## ARMH3 Armadillo-like helical domain-containing protein 3, Homo sapiens (entries 1 to 154 of 309)

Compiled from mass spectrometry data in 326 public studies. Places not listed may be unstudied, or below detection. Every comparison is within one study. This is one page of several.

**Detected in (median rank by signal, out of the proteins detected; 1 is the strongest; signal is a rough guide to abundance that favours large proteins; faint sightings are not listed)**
- intermediate monocytes  rank 1100 of 4100 (1 study)
- placenta barrier model  rank 1600 of 7000 (1 study)
- iPSC-derived cortical neurons  rank 1500 of 4600 (1 study)
- synovial membrane  rank 1900 of 7000 (1 study)
- prostate tumor orthograft (Homo sapiens with Mus musculus)  rank 1300 of 3100 (1 study)
- bile duct  rank 1700 of 4600 (1 study)
- blood platelets  rank 1600 of 4100 (1 study)
- limbal epithelial stem cells  rank 1700 of 4100 (1 study)
- mesangial cells  rank 2100 of 6800 (1 study)
- BJ fibroblasts  rank 1400 of 2500 (1 study)
- hepatic stellate cells  rank 2200 of 6400 (1 study)
- skeletal muscle  rank 2000 of 5100 (1 study)
- T47D cells  rank 2200 of 5700 (4 studies, 1900 to 2800)
- organotypic epidermis  rank 2400 of 6700 (1 study)
- medulla oblongata  rank 1600 of 2900 (1 study)
- prostate cancer organoids  rank 2500 of 7100 (1 study)
- platelets  rank 1800 of 3800 (2 studies, 1300 to 2400)
- BT-549 cells  rank 2500 of 7000 (3 studies, 2200 to 4300)
- low-density neutrophils  rank 1800 of 3200 (1 study)
- iPSC-derived neuronal cells  rank 2800 of 7600 (1 study)
- skeletal muscle fibers  rank 1800 of 3200 (1 study)
- A375R cells  rank 2400 of 5600 (1 study)
- MDA-MB-468 cells  rank 3400 of 11000 (1 study)
- HEK293T cells (Homo sapiens with Severe acute respiratory syndrome coronavirus 2)  rank 2400 of 5200 (1 study)
- iPSC-derived dopaminergic neurons  rank 3100 of 8800 (1 study)
- mature monocyte-derived dendritic cells (Homo sapiens with human herpesvirus 2)  rank 2000 of 3800 (1 study)
- SaOS-2 cells  rank 2800 of 7000 (1 study)
- liver sinusoidal endothelial cells  rank 2800 of 6800 (1 study)
- KM12L4a cells  rank 2500 of 5600 (1 study)
- TEX cells  rank 2800 of 6800 (1 study)
- pancreatic cancer cells  rank 2700 of 6300 (1 study)
- iPSC-derived neural cells  rank 3100 of 8300 (1 study)
- A549 cells (Homo sapiens with Influenza A virus)  rank 3200 of 8600 (3 studies, 3200 to 5600)
- MRC-5 cells  rank 2700 of 5900 (1 study)
- adrenal gland  rank 2800 of 6300 (1 study)
- iPSC-derived neurons  rank 3100 of 8100 (3 studies, 3000 to 3600)
- lentoid bodies  rank 3200 of 8700 (1 study)
- skin organoid epidermis  rank 2900 of 7100 (1 study)
- D283 Med cells  rank 3400 of 9600 (1 study)
- LNCaP AI cells  rank 2900 of 6700 (1 study)
- MFM223 and MDA-MB-231 cells  rank 2900 of 6900 (1 study)
- MRC-5 cells (Homo sapiens with Simian adenovirus Y25 with Severe acute respiratory syndrome coronavirus 2)  rank 2800 of 5900 (1 study)
- HL-60 cells  rank 2500 of 4800 (2 studies, 2000 to 3000)
- HMC3 cells  rank 3300 of 8200 (1 study)
- GAMG cells  rank 3000 of 7000 (2 studies, 2200 to 3900)
- intestinal epithelial cell monolayers  rank 2700 of 5500 (1 study)
- frontal lobe  rank 2000 of 3000 (1 study)
- meibomian gland carcinoma cells  rank 2300 of 3800 (1 study)
- breast tumor  rank 3100 of 6700 (1 study)
- osteoblasts  rank 3200 of 7100 (1 study)
- LM2 cells  rank 3200 of 7400 (1 study)
- dental pulp stem cells  rank 2500 of 4400 (1 study)
- mammary epithelial and breast cancer cell lines  rank 2500 of 4300 (1 study)
- low-grade serous ovarian cancer cells  rank 2200 of 3400 (1 study)
- mature monocyte-derived dendritic cells  rank 2400 of 3800 (1 study)
- monocyte-derived mature dendritic cells (Homo sapiens with Human alphaherpesvirus 2)  rank 2400 of 3900 (1 study)
- iPSC-derived microglia  rank 3200 of 6700 (2 studies, 2400 to 4000)
- 293T cells (Homo sapiens with Severe acute respiratory syndrome coronavirus 2)  rank 3400 of 7600 (1 study)
- skin fibroblasts  rank 2800 of 5000 (2 studies, 2600 to 3000)
- bone marrow mesenchymal stem cells  rank 3300 of 7100 (1 study)
- kidney tubular epithelial cells  rank 3800 of 9200 (1 study)
- giant cell tumor of bone cells  rank 3300 of 7000 (1 study)
- Huh7 cells (Homo sapiens with Severe acute respiratory syndrome coronavirus 2)  rank 3400 of 7600 (1 study)
- MCF7 and T47D cells  rank 3400 of 7400 (1 study)
- GSC456 glioblastoma stem cells  rank 3300 of 7000 (1 study)
- 293T cells  rank 3400 of 7600 (1 study)
- foreskin fibroblasts  rank 2700 of 4800 (1 study)
- white matter  rank 3300 of 6900 (1 study)
- hTERT RPE-1 cells  rank 3500 of 7800 (2 studies, 3200 to 3800)
- monocyte-derived macrophages  rank 3100 of 5800 (2 studies, 2700 to 3400)
- cortical organoids  rank 2300 of 3400 (1 study)
- mature monocyte-derived dendritic cells (Homo sapiens with human herpesvirus 1)  rank 2500 of 3800 (1 study)
- peripheral blood mononuclear cells  rank 3200 of 6300 (3 studies, 3000 to 3400)
- HEK293 Flp-In cells  rank 3700 of 8400 (1 study)
- skin-derived mast cells  rank 2600 of 4100 (1 study)
- cancer-associated fibroblasts  rank 3300 of 6700 (2 studies, 3100 to 3500)
- Hs 578T cells  rank 3000 of 5500 (1 study)
- Flp-In 293 cells  rank 3600 of 7700 (1 study)
- PC-3 cells  rank 3700 of 8300 (2 studies, 3000 to 4500)
- osteosarcoma cells  rank 3500 of 7100 (1 study)
- DAOY cells  rank 3500 of 7000 (1 study)
- myotubes  rank 2900 of 4800 (1 study)
- lymphoma cell lines  rank 4000 of 9100 (1 study)
- SCaBER cells  rank 3100 of 5400 (1 study)
- HaCaT cells  rank 3800 of 8400 (3 studies, 3200 to 6100)
- iPSC-derived astrocytes (Homo sapiens with JC polyomavirus)  rank 3700 of 7600 (1 study)
- microglia  rank 3600 of 7200 (1 study)
- esophagus  rank 3300 of 6000 (1 study)
- pericytes  rank 3400 of 6500 (1 study)
- prefrontal cortex  rank 3900 of 8500 (1 study)
- MDA-MB-231-LM2 cells  rank 3200 of 5600 (1 study)
- neutrophils  rank 2700 of 4000 (2 studies, 2000 to 3400)
- HMy2.C1R cells  rank 3800 of 7700 (1 study)
- blood neutrophils  rank 2800 of 4100 (3 studies, 1900 to 2800)
- dermal microvascular endothelial cells  rank 3500 of 6500 (1 study)
- lung  rank 4300 of 9800 (2 studies, 3800 to 4900)
- U937 cells  rank 3700 of 7300 (1 study)
- fibroblasts (Homo sapiens with human cytomegalovirus)  rank 3600 of 6600 (1 study)
- SUM159PT cells  rank 3400 of 6000 (2 studies)
- U2OS cells  rank 3800 of 7500 (8 studies, middle half 3100 to 4700)
- THP-1 cells  rank 3300 of 5500 (4 studies, 3100 to 4000)
- T24 cells  rank 3900 of 7700 (2 studies, 1300 to 6400)
- Huh7 cells (Homo sapiens with MERS coronavirus)  rank 3700 of 6900 (1 study)
- U-87 MG cells  rank 3900 of 7900 (2 studies, 2400 to 5500)
- JeKo-1 cells  rank 3300 of 5500 (1 study)
- patient-derived tumoroids  rank 3600 of 6600 (1 study)
- HFFF-TERT fibroblasts (Homo sapiens with human cytomegalovirus)  rank 3400 of 5800 (1 study)
- iPSC-derived retinal pigment epithelium  rank 3900 of 7600 (1 study)
- differentiated neural progenitor cells  rank 3400 of 5900 (1 study)
- MM.1S cells  rank 3700 of 7000 (3 studies, 3500 to 4700)
- hESC-derived organoids  rank 3800 of 7200 (1 study)
- synovial fibroblasts  rank 3500 of 6000 (1 study)
- HAP1 cells  rank 3900 of 7600 (5 studies, 3200 to 5200)
- KM12SM cells  rank 3700 of 6700 (1 study)
- BT-474 cells  rank 3500 of 5800 (4 studies, 2200 to 5200)
- NCI-H660 cells  rank 4400 of 9500 (1 study)
- A549-hACE2 cells  rank 3700 of 6700 (1 study)
- fibroblasts  rank 3500 of 6000 (2 studies, 3100 to 4000)
- HPAC cells  rank 3600 of 6100 (1 study)
- A549-ACE2 cells (Homo sapiens with Severe acute respiratory syndrome-related coronavirus)  rank 3500 of 5700 (1 study)
- bone marrow mesenchymal stromal cells  rank 3500 of 5800 (1 study)
- T-ALL cells  rank 4000 of 7500 (1 study)
- LS180 cells  rank 4800 of 11000 (1 study)
- H1299 cells  rank 4000 of 7500 (2 studies, 3600 to 4400)
- Huh7 cells (Homo sapiens with SARS coronavirus)  rank 3700 of 6500 (1 study)
- A-498 cells  rank 4000 of 7400 (1 study)
- A549-hACE2 cells (Homo sapiens with Severe acute respiratory syndrome coronavirus 2)  rank 3800 of 6700 (1 study)
- pleura  rank 3500 of 5500 (1 study)
- temporal cortex  rank 3400 of 5300 (1 study)
- cancer cell lines  rank 3800 of 6600 (1 study)
- SK-BR-3 cells  rank 3500 of 5600 (1 study)
- induced pluripotent stem cells  rank 4200 of 8000 (9 studies, middle half 3900 to 5000)
- testis  rank 3600 of 5700 (1 study)
- cultured breast cell line  rank 3900 of 6900 (1 study)
- PSN1 cells  rank 4500 of 8900 (1 study)
- cerebral cortex  rank 3500 of 5600 (1 study)
- MDA-MB-231 cells  rank 3900 of 6600 (11 studies, middle half 3200 to 4000)
- MOLM-13 cells  rank 3800 of 6600 (2 studies, 2100 to 5600)
- LS1034 cells  rank 4200 of 7900 (1 study)
- pericytes (Homo sapiens with Human immunodeficiency virus 1 with Severe acute respiratory syndrome coronavirus 2)  rank 3800 of 6500 (1 study)
- 1BR3-hTERT cells  rank 4100 of 7400 (1 study)
- induced neurons  rank 4100 of 7600 (3 studies, 2400 to 4500)
- A549-ACE2 cells (Homo sapiens with Severe acute respiratory syndrome coronavirus 2)  rank 3600 of 5700 (1 study)
- HaCaT cells (Homo sapiens with Human alphaherpesvirus 1)  rank 3900 of 6600 (1 study)
- THP-1 macrophages (Homo sapiens with Vaccinia virus)  rank 4100 of 7200 (1 study)
- HepG2 cells  rank 4100 of 7200 (9 studies, middle half 3700 to 4300)
- MOLT-4 cells  rank 3700 of 6100 (1 study)
- dermal fibroblasts  rank 3700 of 5800 (3 studies, 3200 to 4200)
- PANC-1 cells  rank 4000 of 7100 (2 studies, 3200 to 4900)
- SW1463 cells  rank 4400 of 8600 (1 study)
- THP-1 macrophages  rank 3800 of 6300 (2 studies, 3700 to 3900)
- LPS141 cells  rank 3900 of 6600 (1 study)
- AML cells  rank 3900 of 6600 (1 study)
- RKO cells  rank 4100 of 7300 (2 studies, 4100 to 4200)